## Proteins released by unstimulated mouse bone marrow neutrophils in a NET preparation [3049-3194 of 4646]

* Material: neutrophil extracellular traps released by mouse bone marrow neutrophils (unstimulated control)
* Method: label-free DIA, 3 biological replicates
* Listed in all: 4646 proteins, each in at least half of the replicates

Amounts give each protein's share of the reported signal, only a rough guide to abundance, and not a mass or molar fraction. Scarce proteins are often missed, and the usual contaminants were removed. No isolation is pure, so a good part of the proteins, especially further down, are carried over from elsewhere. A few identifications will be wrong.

| Rank | Gene | Description | Abundance (ppm) | Annotated in |
| --- | --- | --- | --- | --- |
| 3049 | Nvl | Nuclear valosin-containing protein-like | 15 | nucleus and nucleolus |
| 3050 | Rnf14 | E3 ubiquitin-protein ligase RNF14 | 15 | cytoplasm and nucleus |
| 3051 | Senp7 | Sentrin-specific protease 7 | 15 | cytoplasm |
| 3052 | Cmip | C-Maf-inducing protein | 15 | nucleus and cytoplasm |
| 3053 | Isg20 | Interferon-stimulated gene 20 kDa protein | 15 | nucleus and nucleolus |
| 3054 | St3gal5 | Lactosylceramide alpha-2,3-sialyltransferase | 15 | Golgi |
| 3055 | Gipc1 | PDZ domain-containing protein GIPC1 | 15 | cytoplasm and membrane |
| 3056 | Tanc1 | Protein TANC1 | 15 | postsynaptic density |
| 3057 | Rbm4/Rbm4b | RNA-binding protein 4 | 15 | nucleus and nucleolus |
| 3058 | Ints5 | Integrator complex subunit 5 | 15 | nucleus and cytoplasm |
| 3059 | Gtf2f2 | General transcription factor IIF subunit 2 | 15 | nucleus |
| 3060 | Tmx4 | Thioredoxin-related transmembrane protein 4 | 15 | nucleus and endoplasmic reticulum |
| 3061 | Ikbke | Inhibitor of nuclear factor kappa-B kinase subunit epsilon | 15 | cytoplasm and nucleus |
| 3062 | Itm2b | Integral membrane protein 2B | 15 | Golgi and cell membrane |
| 3063 | Znfx1 | NFX1-type zinc finger-containing protein 1 | 15 | mitochondrion and cytoplasm |
| 3064 | Entpd1 | Ectonucleoside triphosphate diphosphohydrolase 1 | 15 | membrane and caveola |
| 3065 | Ptp4a1 | Protein tyrosine phosphatase type IVA 1 | 15 | cell membrane and early endosome |
| 3066 | Txndc9 | Thioredoxin domain-containing protein 9 | 15 | cytoplasm and nucleus |
| 3067 | Zc3h18 | Zinc finger CCCH domain-containing protein 18 | 15 | nucleus |
| 3068 | Bud13 | BUD13 homolog | 15 | nucleus |
| 3069 | Snapin | SNARE-associated protein Snapin | 15 | membrane and cytoplasm |
| 3070 | Cdk6 | Cyclin-dependent kinase 6 | 15 | cytoplasm and nucleus |
| 3071 | Bccip | BRCA2 and CDKN1A-interacting protein | 15 | nucleus and cytoplasm |
| 3072 | Uqcrh | Cytochrome b-c1 complex subunit 6, mitochondrial | 15 | mitochondrion |
| 3073 | Snrnp27 | U4/U6.U5 small nuclear ribonucleoprotein 27 kDa protein | 15 | nucleus |
| 3074 | Ube4b | Ubiquitin conjugation factor E4 B | 15 | cytoplasm and nucleus |
| 3075 | Mindy2 | Ubiquitin carboxyl-terminal hydrolase MINDY-2 | 15 |  |
| 3076 | Tma16 | Translation machinery-associated protein 16 | 15 | nucleus |
| 3077 | Pbrm1 | Protein polybromo-1 | 15 | nucleus |
| 3078 | Ly75 | Lymphocyte antigen 75 | 15 | membrane |
| 3079 | Gatd3 | Glutamine amidotransferase-like class 1 domain-containing protein 3, mitochondrial | 15 | mitochondrion |
| 3080 | Fcgr4 | Low affinity immunoglobulin gamma Fc region receptor III-A | 15 | cell membrane |
| 3081 | Clec7a | C-type lectin domain family 7 member A | 15 | cell membrane |
| 3082 | Psme4 | Proteasome activator complex subunit 4 | 15 | cytoplasm and cytosol |
| 3083 | Wdr91 | WD repeat-containing protein 91 | 15 | early endosome membrane and late endosome membrane |
| 3084 | Enpp4 | Bis(5'-adenosyl)-triphosphatase enpp4 | 15 | cell membrane |
| 3085 | Pelo | Protein pelota homolog | 15 | cytoplasm |
| 3086 | Tapbp | Tapasin | 15 | endoplasmic reticulum |
| 3087 | Ctu2 | Cytoplasmic tRNA 2-thiolation protein 2 | 15 | cytoplasm |
| 3088 | Lig3 | DNA ligase 3 | 15 | nucleus |
| 3089 | Mesd | LRP chaperone MESD | 15 | endoplasmic reticulum |
| 3090 | Mthfd1l | Monofunctional C1-tetrahydrofolate synthase, mitochondrial | 15 | mitochondrion |
| 3091 | Polr2i | DNA-directed RNA polymerase II subunit RPB9 | 15 | nucleus and nucleolus |
| 3092 | Sh3glb2 | Endophilin-B2 | 15 | cytoplasm |
| 3093 | Q9D937 | Uncharacterized protein C11orf98 homolog | 15 |  |
| 3094 | Pla2g7 | Platelet-activating factor acetylhydrolase | 15 | secreted and extracellular space |
| 3095 | Dnttip2 | Deoxynucleotidyltransferase terminal-interacting protein 2 | 15 | nucleus and nucleolus |
| 3096 | Nup214 | Nuclear pore complex protein Nup214 | 15 | nucleus and nuclear pore complex |
| 3097 | Dmxl1 | DmX-like protein 1 | 15 |  |
| 3098 | Nelfe | Negative elongation factor E | 15 | nucleus and chromosome |
| 3099 | Gins4 | DNA replication complex GINS protein SLD5 | 15 | nucleus and chromosome |
| 3100 | Pkp1 | Plakophilin-1 | 15 | nucleus and cytoplasm |
| 3101 | Yy1 | Transcriptional repressor protein YY1 | 15 | nucleus and cytoplasm |
| 3102 | Ezh2 | Histone-lysine N-methyltransferase EZH2 | 15 | nucleus and chromosome |
| 3103 | Trafd1 | TRAF-type zinc finger domain-containing protein 1 | 15 |  |
| 3104 | Ppcs | Phosphopantothenate--cysteine ligase | 15 |  |
| 3105 | Ppp1r8 | Nuclear inhibitor of protein phosphatase 1 | 15 | nucleus |
| 3106 | Zc3h11a | Zinc finger CCCH domain-containing protein 11A | 15 | nucleus |
| 3107 | Cr1l | Complement component receptor 1-like protein | 15 | membrane |
| 3108 | Fnbp4 | Formin-binding protein 4 | 15 |  |
| 3109 | Trappc5 | Trafficking protein particle complex subunit 5 | 15 | Golgi and endoplasmic reticulum |
| 3110 | Arb2a | Cotranscriptional regulator ARB2A | 15 | nucleus and cytoplasm |
| 3111 | Igf2r | Cation-independent mannose-6-phosphate receptor | 15 | Golgi and endosome membrane |
| 3112 | Pcyox1 | Prenylcysteine oxidase 1 | 15 | lysosome |
| 3113 | Gsk3a | Glycogen synthase kinase-3 alpha | 15 |  |
| 3114 | Wdr41 | WD repeat-containing protein 41 | 15 | cytoplasm |
| 3115 | Fam91a1 | Protein FAM91A1 | 15 | Golgi and cytoplasmic vesicle |
| 3116 | Cxxc1 | CXXC-type zinc finger protein 1 | 15 | nucleus |
| 3117 | Ube2e1/Ube2e3/Ube2e2 | Ubiquitin-conjugating enzyme E2 E1 | 14 | nucleus |
| 3118 | Nup43 | Nucleoporin Nup43 | 14 | chromosome and centromere |
| 3119 | Xrcc1 | DNA repair protein XRCC1 | 14 | nucleus and chromosome |
| 3120 | Jak1 | Tyrosine-protein kinase JAK1 | 14 | endomembrane system |
| 3121 | Exosc1 | Exosome complex component CSL4 | 14 | nucleus and nucleolus |
| 3122 | Evl | Ena/VASP-like protein | 14 | cytoplasm and cytoskeleton |
| 3123 | Tns3 | Tensin-3 | 14 | cell junction and focal adhesion |
| 3124 | Ech1 | Delta(3,5)-Delta(2,4)-dienoyl-CoA isomerase, mitochondrial | 14 | mitochondrion and peroxisome |
| 3125 | Ylpm1 | YLP motif-containing protein 1 | 14 | nucleus |
| 3126 | Cwc22 | Pre-mRNA-splicing factor CWC22 homolog | 14 | nucleus |
| 3127 | Khnyn | Protein KHNYN | 14 |  |
| 3128 | Stam2 | Signal transducing adapter molecule 2 | 14 | cytoplasm and early endosome membrane |
| 3129 | Slco4c1 | Solute carrier organic anion transporter family member 4C1 | 14 | basolateral cell membrane |
| 3130 | Arg1 | Arginase-1 | 14 | cytoplasm and cytoplasmic granule |
| 3131 | Fip1l1 | Pre-mRNA 3'-end-processing factor FIP1 | 14 | nucleus |
| 3132 | Gpatch11 | G patch domain-containing protein 11 | 14 | chromosome and centromere |
| 3133 | Dok1 | Docking protein 1 | 14 | cytoplasm and nucleus |
| 3134 | Ifnar2 | Interferon alpha/beta receptor 2 | 14 | cell membrane and secreted |
| 3135 | Chp1 | Calcineurin B homologous protein 1 | 14 | nucleus and cytoplasm |
| 3136 | Gpalpp1 | GPALPP motifs-containing protein 1 | 14 |  |
| 3137 | Uckl1 | Uridine-cytidine kinase-like 1 | 14 | cytoplasm and nucleus |
| 3138 | Mknk1 | MAP kinase-interacting serine/threonine-protein kinase 1 | 14 |  |
| 3139 | N4bp1 | NEDD4-binding protein 1 | 14 | cytoplasm and cytosol |
| 3140 | Mvb12b | Multivesicular body subunit 12B | 14 | endosome and late endosome membrane |
| 3141 | Mepce | 7SK snRNA methylphosphate capping enzyme | 14 | nucleus |
| 3142 | Adgre1 | Adhesion G protein-coupled receptor E1 | 14 | cell membrane |
| 3143 | Hells | Lymphocyte-specific helicase | 14 | nucleus |
| 3144 | Unc45a | Protein unc-45 homolog A | 14 | cytoplasm and perinuclear region |
| 3145 | Prss57 | Serine protease 57 | 14 | cytoplasmic granule lumen and secreted |
| 3146 | Nosip | Nitric oxide synthase-interacting protein | 14 | cytoplasm and nucleus |
| 3147 | Faim | Fas apoptotic inhibitory molecule 1 | 14 | cytoplasm |
| 3148 | Gstm5 | Glutathione S-transferase Mu 5 | 14 | cytoplasm |
| 3149 | Rbm42 | RNA-binding protein 42 | 14 | nucleus and cytoplasm |
| 3150 | Eif2d | Eukaryotic translation initiation factor 2D | 14 | cytoplasm |
| 3151 | Kdm3b | Lysine-specific demethylase 3B | 14 | nucleus |
| 3152 | Fbxo3 | F-box only protein 3 | 14 | nucleus |
| 3153 | Txlna | Alpha-taxilin | 14 |  |
| 3154 | Pyhin1 | Pyrin and HIN domain-containing protein 1 | 14 | nucleus |
| 3155 | Ago1 | Protein argonaute-1 | 14 | cytoplasm and p-body |
| 3156 | Klhl9 | Kelch-like protein 9 | 14 |  |
| 3157 | Zc3h14 | Zinc finger CCCH domain-containing protein 14 | 14 | nucleus |
| 3158 | Dtd1 | D-aminoacyl-tRNA deacylase 1 | 14 | nucleus and cytoplasm |
| 3159 | Nlrc4 | NLR family CARD domain-containing protein 4 | 14 | cytoplasm and cytosol |
| 3160 | Gnaq | Guanine nucleotide-binding protein G(q) subunit alpha | 14 | cell membrane and Golgi |
| 3161 | Q3TQI7 | Splicing factor C9orf78 homolog | 14 | nucleus and chromosome |
| 3162 | Nudt16 | U8 snoRNA-decapping enzyme | 14 | nucleus and nucleolus |
| 3163 | Serpinh1 | Serpin H1 | 14 | endoplasmic reticulum |
| 3164 | F10 | Coagulation factor X | 14 | secreted |
| 3165 | Sesn2 | Sestrin-2 | 14 | cytoplasm |
| 3166 | Pi4ka | Phosphatidylinositol 4-kinase alpha | 14 | cytoplasm and cell membrane |
| 3167 | Taf9 | Transcription initiation factor TFIID subunit 9 | 14 | nucleus |
| 3168 | Exosc3 | Exosome complex component RRP40 | 14 | cytoplasm and nucleus |
| 3169 | Cd300lb | CMRF35-like molecule 7 | 14 | cell membrane |
| 3170 | Eloa | Elongin-A | 14 | nucleus |
| 3171 | Kif21b | Kinesin-like protein KIF21B | 14 | cytoplasm and cytoskeleton |
| 3172 | Sap30bp | SAP30-binding protein | 14 | nucleus |
| 3173 | Bphl | Serine hydrolase BPHL | 14 | mitochondrion |
| 3174 | Stambp | STAM-binding protein | 14 | nucleus and membrane |
| 3175 | Gpsm3 | G-protein-signaling modulator 3 | 14 | cytoplasm |
| 3176 | Zmpste24 | CAAX prenyl protease 1 homolog | 14 | endoplasmic reticulum and nucleus |
| 3177 | Ctdsp1 | Carboxy-terminal domain RNA polymerase II polypeptide A small phosphatase 1 | 14 | nucleus |
| 3178 | Treml1 | Trem-like transcript 1 protein | 14 | cell membrane and cytoplasm |
| 3179 | Dglucy | D-glutamate cyclase, mitochondrial | 14 | mitochondrion |
| 3180 | Skic2 | Superkiller complex protein 2 | 14 | nucleus and cytoplasm |
| 3181 | Serpine2 | Glia-derived nexin | 14 | secreted and extracellular space |
| 3182 | Pgm2l1 | Glucose 1,6-bisphosphate synthase | 14 | cytoplasm and cytosol |
| 3183 | Serinc3 | Serine incorporator 3 | 14 | cell membrane and Golgi |
| 3184 | B4galt1 | Beta-1,4-galactosyltransferase 1 | 14 | Golgi and cell membrane |
| 3185 | Phactr4 | Phosphatase and actin regulator 4 | 14 | cytoplasm and cell projection |
| 3186 | Dnajc3 | DnaJ homolog subfamily C member 3 | 14 | endoplasmic reticulum |
| 3187 | Zmiz1 | Zinc finger MIZ domain-containing protein 1 | 14 | nucleus and nucleoplasm |
| 3188 | Btg1 | Protein BTG1 | 14 |  |
| 3189 | Sar1b | Small COPII coat GTPase SAR1B | 14 | endoplasmic reticulum and Golgi |
| 3190 | Tmcc1 | Transmembrane and coiled-coil domains protein 1 | 14 | endoplasmic reticulum |
| 3191 | Gtf2a2 | Transcription initiation factor IIA subunit 2 | 14 | nucleus |
| 3192 | Nanp | N-acylneuraminate-9-phosphatase | 14 |  |
| 3193 | Usf2 | Upstream stimulatory factor 2 | 14 | nucleus |
| 3194 | Rnf31 | E3 ubiquitin-protein ligase RNF31 | 14 | cytoplasm |